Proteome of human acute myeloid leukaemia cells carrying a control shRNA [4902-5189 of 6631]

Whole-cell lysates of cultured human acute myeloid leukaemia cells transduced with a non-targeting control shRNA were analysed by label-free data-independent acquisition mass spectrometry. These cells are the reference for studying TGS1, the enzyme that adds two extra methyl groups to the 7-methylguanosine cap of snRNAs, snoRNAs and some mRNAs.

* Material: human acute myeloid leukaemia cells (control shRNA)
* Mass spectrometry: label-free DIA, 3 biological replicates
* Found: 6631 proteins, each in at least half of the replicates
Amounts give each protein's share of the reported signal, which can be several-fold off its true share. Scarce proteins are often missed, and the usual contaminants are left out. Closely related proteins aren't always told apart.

4902. POLRMT – DNA-directed RNA polymerase, mitochondrial | 8.2 ppm
4903. AP5Z1 – AP-5 complex subunit zeta-1 | 8.2 ppm
4904. NKIRAS2 – NF-kappa-B inhibitor-interacting Ras-like protein 2 | 8.2 ppm
4905. TNIK – TRAF2 and NCK-interacting protein kinase | 8.2 ppm
4906. GXYLT1 – Glucoside xylosyltransferase 1 | 8.2 ppm
4907. ALS2 – Alsin | 8.2 ppm
4908. HMOX1 – Heme oxygenase 1 | 8.2 ppm
4909. CCZ1B/CCZ1 – Vacuolar fusion protein CCZ1 homolog B | 8.2 ppm
4910. SNX9 – Sorting nexin-9 | 8.2 ppm
4911. APPBP2 – Amyloid protein-binding protein 2 | 8.2 ppm
4912. ANAPC4 – Anaphase-promoting complex subunit 4 | 8.2 ppm
4913. FYTTD1 – UAP56-interacting factor | 8.2 ppm
4914. SHARPIN – Sharpin | 8.2 ppm
4915. RALGAPA2 – Ral GTPase-activating protein subunit alpha-2 | 8.2 ppm
4916. VAT1L – Synaptic vesicle membrane protein VAT-1 homolog-like | 8.2 ppm
4917. UQCC6 – Ubiquinol-cytochrome c reductase complex assembly factor 6 | 8.2 ppm
4918. CRCP – DNA-directed RNA polymerase III subunit RPC9 | 8.1 ppm
4919. CDA – Cytidine deaminase | 8.1 ppm
4920. GLRX2 – Glutaredoxin-2, mitochondrial | 8.1 ppm
4921. UFSP2 – Ufm1-specific protease 2 | 8.1 ppm
4922. SPTY2D1 – Protein SPT2 homolog | 8.1 ppm
4923. CDAN1 – Codanin-1 | 8.1 ppm
4924. AP4B1 – AP-4 complex subunit beta-1 | 8.1 ppm
4925. GDE1 – Glycerophosphodiester phosphodiesterase 1 | 8.1 ppm
4926. PHLDB1 – Pleckstrin homology-like domain family B member 1 | 8.1 ppm
4927. IGSF8 – Immunoglobulin superfamily member 8 | 8.1 ppm
4928. EIF1 – Eukaryotic translation initiation factor 1 | 8.1 ppm
4929. SH3BP2 – SH3 domain-binding protein 2 | 8.1 ppm
4930. HPF1 – Histone PARylation factor 1 | 8.1 ppm
4931. RET – Proto-oncogene tyrosine-protein kinase receptor Ret | 8.1 ppm
4932. MKLN1 – Muskelin | 8.1 ppm
4933. TBCEL – Tubulin-specific chaperone cofactor E-like protein | 8.1 ppm
4934. MAN1B1 – Endoplasmic reticulum mannosyl-oligosaccharide 1,2-alpha-mannosidase | 8.1 ppm
4935. STK11 – Serine/threonine-protein kinase STK11 | 8.1 ppm
4936. SPAST – Spastin | 8 ppm
4937. GTF2H4 – General transcription factor IIH subunit 4 | 8 ppm
4938. TRIM27 – Zinc finger protein RFP | 8 ppm
4939. GTF2E1 – General transcription factor IIE subunit 1 | 8 ppm
4940. NUF2 – Kinetochore protein Nuf2 | 8 ppm
4941. GTF3C3 – General transcription factor 3C polypeptide 3 | 8 ppm
4942. ITPR2/ITPR1 – Inositol 1,4,5-trisphosphate-gated calcium channel ITPR2 | 8 ppm
4943. PBRM1 – Protein polybromo-1 | 8 ppm
4944. SLC5A3 – Sodium/myo-inositol cotransporter | 8 ppm
4945. PHACTR2 – Phosphatase and actin regulator 2 | 8 ppm
4946. TM7SF3 – Transmembrane 7 superfamily member 3 | 8 ppm
4947. RACGAP1 – Rac GTPase-activating protein 1 | 8 ppm
4948. ABRAXAS1 – BRCA1-A complex subunit Abraxas 1 | 8 ppm
4949. FANCI – Fanconi anemia group I protein | 7.9 ppm
4950. HDHD3 – Haloacid dehalogenase-like hydrolase domain-containing protein 3 | 7.9 ppm
4951. CD9 – CD9 antigen | 7.9 ppm
4952. GRPEL2 – GrpE protein homolog 2, mitochondrial | 7.9 ppm
4953. SMG1 – Serine/threonine-protein kinase SMG1 | 7.9 ppm
4954. DDB2 – DNA damage-binding protein 2 | 7.9 ppm
4955. IL1RAP – Interleukin-1 receptor accessory protein | 7.9 ppm
4956. ZNF318 – Zinc finger protein 318 | 7.9 ppm
4957. BLOC1S6 – Biogenesis of lysosome-related organelles complex 1 subunit 6 | 7.9 ppm
4958. FTL – Ferritin light chain | 7.9 ppm
4959. ITPRIP – Inositol 1,4,5-trisphosphate receptor-interacting protein | 7.9 ppm
4960. SLC25A20 – Mitochondrial carnitine/acylcarnitine carrier protein | 7.9 ppm
4961. CDC123 – Translation initiation factor eIF2 assembly protein | 7.9 ppm
4962. CWC25 – Pre-mRNA-splicing factor CWC25 homolog | 7.9 ppm
4963. GTPBP8 – GTP-binding protein 8 | 7.9 ppm
4964. ARHGAP12 – Rho GTPase-activating protein 12 | 7.9 ppm
4965. DHX35 – Probable ATP-dependent RNA helicase DHX35 | 7.9 ppm
4966. HAUS6 – HAUS augmin-like complex subunit 6 | 7.9 ppm
4967. GET4 – Golgi to ER traffic protein 4 homolog | 7.8 ppm
4968. CDK5RAP1 – Mitochondrial tRNA methylthiotransferase CDK5RAP1 | 7.8 ppm
4969. IQSEC1 – IQ motif and SEC7 domain-containing protein 1 | 7.8 ppm
4970. AGRN – Agrin | 7.8 ppm
4971. ATP8B4 – Probable phospholipid-transporting ATPase IM | 7.8 ppm
4972. RPS6KA4 – Ribosomal protein S6 kinase alpha-4 | 7.8 ppm
4973. MON2 – Protein MON2 homolog | 7.8 ppm
4974. AGO3 – Protein argonaute-3 | 7.8 ppm
4975. RABGAP1L – Rab GTPase-activating protein 1-like | 7.8 ppm
4976. SNX11 – Sorting nexin-11 | 7.8 ppm
4977. PDLIM2 – PDZ and LIM domain protein 2 | 7.8 ppm
4978. RAB33A – Ras-related protein Rab-33A | 7.8 ppm
4979. MLST8 – Target of rapamycin complex subunit LST8 | 7.8 ppm
4980. NECTIN2 – Nectin-2 | 7.8 ppm
4981. STK32C – Serine/threonine-protein kinase 32C | 7.8 ppm
4982. TTC19 – Tetratricopeptide repeat protein 19, mitochondrial | 7.8 ppm
4983. HPS6 – BLOC-2 complex member HPS6 | 7.8 ppm
4984. COPZ2 – Coatomer subunit zeta-2 | 7.8 ppm
4985. TMEM160 – Transmembrane protein 160 | 7.8 ppm
4986. TTK – Dual specificity protein kinase TTK | 7.8 ppm
4987. FLYWCH2 – FLYWCH family member 2 | 7.8 ppm
4988. HAUS4 – HAUS augmin-like complex subunit 4 | 7.8 ppm
4989. CD300LF – CMRF35-like molecule 1 | 7.8 ppm
4990. ABL1 – Tyrosine-protein kinase ABL1 | 7.8 ppm
4991. SAC3D1 – SAC3 domain-containing protein 1 | 7.8 ppm
4992. MAPKAP1 – Target of rapamycin complex 2 subunit MAPKAP1 | 7.8 ppm
4993. MTFR1L – Mitochondrial fission regulator 1-like | 7.8 ppm
4994. NKAPD1 – Uncharacterized protein NKAPD1 | 7.8 ppm
4995. ZWILCH – Protein zwilch homolog | 7.8 ppm
4996. SPG7 – Mitochondrial inner membrane m-AAA protease component paraplegin | 7.7 ppm
4997. PIPOX – Peroxisomal sarcosine oxidase | 7.7 ppm
4998. EXD2 – Exonuclease 3'-5' domain-containing protein 2 | 7.7 ppm
4999. KLHL36 – Kelch-like protein 36 | 7.7 ppm
5000. TCEANC2 – Transcription elongation factor A N-terminal and central domain-containing protein 2 | 7.7 ppm
5001. TESC – Calcineurin B homologous protein 3 | 7.7 ppm
5002. XIAP – E3 ubiquitin-protein ligase XIAP | 7.7 ppm
5003. RPS19BP1 – Active regulator of SIRT1 | 7.7 ppm
5004. TMEM161A – Transmembrane protein 161A | 7.7 ppm
5005. MDN1 – Midasin | 7.7 ppm
5006. FASTKD1 – FAST kinase domain-containing protein 1, mitochondrial | 7.7 ppm
5007. STARD9 – StAR-related lipid transfer protein 9 | 7.7 ppm
5008. ACBD6 – Acyl-CoA-binding domain-containing protein 6 | 7.7 ppm
5009. ACTR3B – Actin-related protein 3B | 7.6 ppm
5010. TONSL – Tonsoku-like protein | 7.6 ppm
5011. POLR3E – DNA-directed RNA polymerase III subunit RPC5 | 7.6 ppm
5012. PNPLA2 – Patatin-like phospholipase domain-containing protein 2 | 7.6 ppm
5013. ABHD5 – 1-acylglycerol-3-phosphate O-acyltransferase ABHD5 | 7.6 ppm
5014. GPBP1L1 – Vasculin-like protein 1 | 7.6 ppm
5015. EPB41 – Protein 4.1 | 7.6 ppm
5016. SATB1 – DNA-binding protein SATB1 | 7.6 ppm
5017. UCKL1 – Uridine-cytidine kinase-like 1 | 7.6 ppm
5018. HCK – Tyrosine-protein kinase HCK | 7.6 ppm
5019. DTNBP1 – Dysbindin | 7.6 ppm
5020. NTHL1 – Endonuclease III-like protein 1 | 7.6 ppm
5021. CENPC – Centromere protein C | 7.6 ppm
5022. ERCC8 – DNA excision repair protein ERCC-8 | 7.6 ppm
5023. PGM2L1 – Glucose 1,6-bisphosphate synthase | 7.6 ppm
5024. TP53BP2 – Apoptosis-stimulating of p53 protein 2 | 7.6 ppm
5025. MRPS18C – Small ribosomal subunit protein bS18m | 7.6 ppm
5026. FAM117B – Protein FAM117B | 7.6 ppm
5027. JAK1 – Tyrosine-protein kinase JAK1 | 7.5 ppm
5028. GPN3 – GPN-loop GTPase 3 | 7.5 ppm
5029. RNF123 – E3 ubiquitin-protein ligase RNF123 | 7.5 ppm
5030. DHX34 – Probable ATP-dependent RNA helicase DHX34 | 7.5 ppm
5031. AP5M1 – AP-5 complex subunit mu-1 | 7.5 ppm
5032. KANK2 – KN motif and ankyrin repeat domain-containing protein 2 | 7.5 ppm
5033. DGCR8 – Microprocessor complex subunit DGCR8 | 7.5 ppm
5034. B4GALT5 – Beta-1,4-galactosyltransferase 5 | 7.5 ppm
5035. CHSY1 – Chondroitin sulfate synthase 1 | 7.5 ppm
5036. WDR41 – WD repeat-containing protein 41 | 7.5 ppm
5037. MED28 – Mediator of RNA polymerase II transcription subunit 28 | 7.5 ppm
5038. GNL3L – Guanine nucleotide-binding protein-like 3-like protein | 7.5 ppm
5039. MAPK7 – Mitogen-activated protein kinase 7 | 7.5 ppm
5040. SUZ12 – Polycomb protein SUZ12 | 7.5 ppm
5041. RAB6B – Ras-related protein Rab-6B | 7.5 ppm
5042. SNRNP48 – U11/U12 small nuclear ribonucleoprotein 48 kDa protein | 7.4 ppm
5043. ANKRD28 – Serine/threonine-protein phosphatase 6 regulatory ankyrin repeat subunit A | 7.4 ppm
5044. DNAJB14 – DnaJ homolog subfamily B member 14 | 7.4 ppm
5045. OTUD7B – OTU domain-containing protein 7B | 7.4 ppm
5046. KMT2D – Histone-lysine N-methyltransferase 2D | 7.4 ppm
5047. APTX – Aprataxin | 7.4 ppm
5048. SLC17A5 – Sialin | 7.4 ppm
5049. COL4A1/COL4A5 – Collagen alpha-1(IV) chain | 7.4 ppm
5050. RNASEH1 – Ribonuclease H1 | 7.4 ppm
5051. MAN2B2 – Epididymis-specific alpha-mannosidase | 7.4 ppm
5052. SLC43A1 – Large neutral amino acids transporter small subunit 3 | 7.4 ppm
5053. TATDN2 – 3'-5' RNA nuclease TATDN2 | 7.3 ppm
5054. PANX1 – Pannexin-1 | 7.3 ppm
5055. GPX7 – Glutathione peroxidase 7 | 7.3 ppm
5056. COA5 – Cytochrome c oxidase assembly factor 5 | 7.3 ppm
5057. ATP23 – Mitochondrial inner membrane protease ATP23 homolog | 7.3 ppm
5058. C15orf40 – UPF0235 protein C15orf40 | 7.3 ppm
5059. SIRT7 – NAD-dependent protein deacetylase sirtuin-7 | 7.3 ppm
5060. PGGHG – Protein-glucosylgalactosylhydroxylysine glucosidase | 7.3 ppm
5061. VPS13A – Intermembrane lipid transfer protein VPS13A | 7.3 ppm
5062. MTMR1 – Phosphatidylinositol-3-phosphate phosphatase MTMR1 | 7.3 ppm
5063. ACTMAP – Actin maturation protease | 7.3 ppm
5064. HVCN1 – Voltage-gated hydrogen channel 1 | 7.3 ppm
5065. DPP8 – Dipeptidyl peptidase 8 | 7.3 ppm
5066. SLAIN2 – SLAIN motif-containing protein 2 | 7.3 ppm
5067. ZCCHC24 – Zinc finger CCHC domain-containing protein 24 | 7.3 ppm
5068. CWF19L2 – CWF19-like protein 2 | 7.3 ppm
5069. RMC1 – Regulator of MON1-CCZ1 complex | 7.3 ppm
5070. RNF220 – E3 ubiquitin-protein ligase RNF220 | 7.3 ppm
5071. RAB11FIP5 – Rab11 family-interacting protein 5 | 7.3 ppm
5072. NEFH – Neurofilament heavy polypeptide | 7.2 ppm
5073. C4orf33 – UPF0462 protein C4orf33 | 7.2 ppm
5074. CNOT7 – CCR4-NOT transcription complex subunit 7 | 7.2 ppm
5075. MAU2 – MAU2 chromatid cohesion factor homolog | 7.2 ppm
5076. PIAS2 – E3 SUMO-protein ligase PIAS2 | 7.2 ppm
5077. ERF – ETS domain-containing transcription factor ERF | 7.2 ppm
5078. MAP4K2 – Mitogen-activated protein kinase kinase kinase kinase 2 | 7.2 ppm
5079. ZYG11B – Protein zyg-11 homolog B | 7.2 ppm
5080. TANC2 – Protein TANC2 | 7.2 ppm
5081. STARD4 – StAR-related lipid transfer protein 4 | 7.2 ppm
5082. ATF1 – Cyclic AMP-dependent transcription factor ATF-1 | 7.2 ppm
5083. POLR2I – DNA-directed RNA polymerase II subunit RPB9 | 7.2 ppm
5084. TRABD – TraB domain-containing protein | 7.2 ppm
5085. INTS5 – Integrator complex subunit 5 | 7.2 ppm
5086. BAZ1B – Tyrosine-protein kinase BAZ1B | 7.2 ppm
5087. NEDD4 – E3 ubiquitin-protein ligase NEDD4 | 7.2 ppm
5088. PDZD8 – PDZ domain-containing protein 8 | 7.2 ppm
5089. PI4K2B – Phosphatidylinositol 4-kinase type 2-beta | 7.2 ppm
5090. ETNK1 – Ethanolamine kinase 1 | 7.2 ppm
5091. INPP5B – Type II inositol 1,4,5-trisphosphate 5-phosphatase | 7.1 ppm
5092. LPCAT3 – Lysophospholipid acyltransferase 5 | 7.1 ppm
5093. RNF166 – E3 ubiquitin-protein ligase RNF166 | 7.1 ppm
5094. CERS1 – Ceramide synthase 1 | 7.1 ppm
5095. KIF2C – Kinesin-like protein KIF2C | 7.1 ppm
5096. LIG4 – DNA ligase 4 | 7.1 ppm
5097. SLC27A4 – Long-chain fatty acid transport protein 4 | 7.1 ppm
5098. TOR4A – Torsin-4A | 7.1 ppm
5099. LYRM1 – LYR motif-containing protein 1 | 7.1 ppm
5100. BPGM – Bisphosphoglycerate mutase | 7.1 ppm
5101. ZFAND6 – AN1-type zinc finger protein 6 | 7.1 ppm
5102. MBNL3 – Muscleblind-like protein 3 | 7.1 ppm
5103. RRN3 – RNA polymerase I-specific transcription initiation factor RRN3 | 7.1 ppm
5104. GPATCH2 – G patch domain-containing protein 2 | 7.1 ppm
5105. RUSC1 – AP-4 complex accessory subunit RUSC1 | 7.1 ppm
5106. GLTP – Glycolipid transfer protein | 7.1 ppm
5107. SBF1 – Myotubularin-related protein 5 | 7.1 ppm
5108. FAM120C – Constitutive coactivator of PPAR-gamma-like protein 2 | 7.1 ppm
5109. SMARCD1 – SWI/SNF-related matrix-associated actin-dependent regulator of chromatin subfamily D member 1 | 7.1 ppm
5110. KLHDC3 – Kelch domain-containing protein 3 | 7 ppm
5111. EFR3A – Protein EFR3 homolog A | 7 ppm
5112. TMEM223 – Transmembrane protein 223 | 7 ppm
5113. KPTN – KICSTOR complex protein kaptin | 7 ppm
5114. BCR – Breakpoint cluster region protein | 7 ppm
5115. PARP12 – Protein mono-ADP-ribosyltransferase PARP12 | 7 ppm
5116. ATP6V0A2 – V-type proton ATPase 116 kDa subunit a 2 | 7 ppm
5117. CTIF – CBP80/20-dependent translation initiation factor | 7 ppm
5118. RBM41 – RNA-binding protein 41 | 7 ppm
5119. LETMD1 – LETM1 domain-containing protein 1 | 7 ppm
5120. AGO4 – Protein argonaute-4 | 7 ppm
5121. ADH7 – All-trans-retinol dehydrogenase [NAD(+)] ADH7 | 7 ppm
5122. CDK19 – Cyclin-dependent kinase 19 | 7 ppm
5123. STRADA – STE20-related kinase adapter protein alpha | 7 ppm
5124. PHKA1 – Phosphorylase b kinase regulatory subunit alpha, skeletal muscle isoform | 6.9 ppm
5125. ATP6V0A1 – V-type proton ATPase 116 kDa subunit a 1 | 6.9 ppm
5126. FTH1 – Ferritin heavy chain | 6.9 ppm
5127. AGPAT3 – 1-acyl-sn-glycerol-3-phosphate acyltransferase gamma | 6.9 ppm
5128. TARS3 – Threonine--tRNA ligase 2, cytoplasmic | 6.9 ppm
5129. DNAJC11 – DnaJ homolog subfamily C member 11 | 6.9 ppm
5130. TBC1D1 – TBC1 domain family member 1 | 6.9 ppm
5131. FIZ1 – Flt3-interacting zinc finger protein 1 | 6.9 ppm
5132. AP5B1 – AP-5 complex subunit beta-1 | 6.9 ppm
5133. CLK1 – Dual specificity protein kinase CLK1 | 6.9 ppm
5134. JMJD1C – Probable JmjC domain-containing histone demethylation protein 2C | 6.9 ppm
5135. URGCP – Up-regulator of cell proliferation | 6.9 ppm
5136. ANKS1A – Ankyrin repeat and SAM domain-containing protein 1A | 6.9 ppm
5137. TBC1D10B – TBC1 domain family member 10B | 6.9 ppm
5138. TOP2B – DNA topoisomerase 2-beta | 6.9 ppm
5139. NUDT8 – Mitochondrial coenzyme A diphosphatase NUDT8 | 6.9 ppm
5140. CHAC2 – Glutathione-specific gamma-glutamylcyclotransferase 2 | 6.9 ppm
5141. TTC14 – Tetratricopeptide repeat protein 14 | 6.9 ppm
5142. MAF1 – Repressor of RNA polymerase III transcription MAF1 homolog | 6.9 ppm
5143. ZEB2 – Zinc finger E-box-binding homeobox 2 | 6.9 ppm
5144. PHKG2 – Phosphorylase b kinase gamma catalytic chain, liver/testis isoform | 6.9 ppm
5145. KLHDC10 – Kelch domain-containing protein 10 | 6.9 ppm
5146. HAUS8 – HAUS augmin-like complex subunit 8 | 6.9 ppm
5147. ANAPC5 – Anaphase-promoting complex subunit 5 | 6.9 ppm
5148. SLC25A32 – Solute carrier family 25 member 32 | 6.9 ppm
5149. HS2ST1 – Heparan sulfate 2-O-sulfotransferase 1 | 6.9 ppm
5150. OS9 – Protein OS-9 | 6.9 ppm
5151. SUMO3 – Small ubiquitin-related modifier 3 | 6.9 ppm
5152. CASP10 – Caspase-10 | 6.8 ppm
5153. TDG – G/T mismatch-specific thymine DNA glycosylase | 6.8 ppm
5154. NFX1 – Transcriptional repressor NF-X1 | 6.8 ppm
5155. KDM8 – Bifunctional peptidase and arginyl-hydroxylase JMJD5 | 6.8 ppm
5156. CDC37L1 – Hsp90 co-chaperone Cdc37-like 1 | 6.8 ppm
5157. GLRX5 – Glutaredoxin-related protein 5, mitochondrial | 6.8 ppm
5158. APOOL – MICOS complex subunit MIC27 | 6.8 ppm
5159. MCUR1 – Mitochondrial calcium uniporter regulator 1 | 6.8 ppm
5160. TMC6 – Transmembrane channel-like protein 6 | 6.8 ppm
5161. INTS8 – Integrator complex subunit 8 | 6.8 ppm
5162. FCHSD1 – F-BAR and double SH3 domains protein 1 | 6.8 ppm
5163. SKP2 – S-phase kinase-associated protein 2 | 6.8 ppm
5164. SYAP1 – Synapse-associated protein 1 | 6.8 ppm
5165. DENND4C – DENN domain-containing protein 4C | 6.8 ppm
5166. GOLGA4 – Golgin subfamily A member 4 | 6.8 ppm
5167. FERRY3 – Ferry endosomal RAB5 effector complex subunit 3 | 6.8 ppm
5168. PCBD2 – Pterin-4-alpha-carbinolamine dehydratase 2 | 6.8 ppm
5169. STXBP5 – Syntaxin-binding protein 5 | 6.8 ppm
5170. TBC1D22B – TBC1 domain family member 22B | 6.8 ppm
5171. FGGY – FGGY carbohydrate kinase domain-containing protein | 6.8 ppm
5172. SLC39A11 – Zinc transporter ZIP11 | 6.8 ppm
5173. TMEM245 – Transmembrane protein 245 | 6.8 ppm
5174. CASP9 – Caspase-9 | 6.8 ppm
5175. HAUS7 – HAUS augmin-like complex subunit 7 | 6.7 ppm
5176. FHIP1B – FHF complex subunit HOOK-interacting protein 1B | 6.7 ppm
5177. STARD3 – StAR-related lipid transfer protein 3 | 6.7 ppm
5178. KLHL26 – Kelch-like protein 26 | 6.7 ppm
5179. AP3M2 – AP-3 complex subunit mu-2 | 6.7 ppm
5180. PIEZO1 – Piezo-type mechanosensitive ion channel component 1 | 6.7 ppm
5181. MECP2 – Methyl-CpG-binding protein 2 | 6.7 ppm
5182. PRKAR2B – cAMP-dependent protein kinase type II-beta regulatory subunit | 6.7 ppm
5183. KIAA0319L – Dyslexia-associated protein KIAA0319-like protein | 6.7 ppm
5184. SLC30A6 – Zinc transporter 6 | 6.7 ppm
5185. KIFC1 – Kinesin-like protein KIFC1 | 6.7 ppm
5186. SEPTIN3 – Neuronal-specific septin-3 | 6.7 ppm
5187. COG8 – Conserved oligomeric Golgi complex subunit 8 | 6.7 ppm
5188. MAP4K5 – Mitogen-activated protein kinase kinase kinase kinase 5 | 6.7 ppm
5189. SAP130 – Histone deacetylase complex subunit SAP130 | 6.7 ppm